**CTTN (Cortactin), Macaca fascicularis**

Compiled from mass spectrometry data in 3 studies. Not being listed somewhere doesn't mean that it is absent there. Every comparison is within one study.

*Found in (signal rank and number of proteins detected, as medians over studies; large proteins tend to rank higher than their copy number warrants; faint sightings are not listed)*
- cerebral cortex [no. 600 of 5300 (1 study)]
- spinal cord [no. 980 of 5200 (1 study)]
- liver [no. 1300 of 4300 (1 study)]

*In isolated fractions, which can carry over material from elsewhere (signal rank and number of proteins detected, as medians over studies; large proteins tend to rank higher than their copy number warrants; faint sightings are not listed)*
- cerebral cortex, synaptosomes [no. 380 of 7900 (1 study)]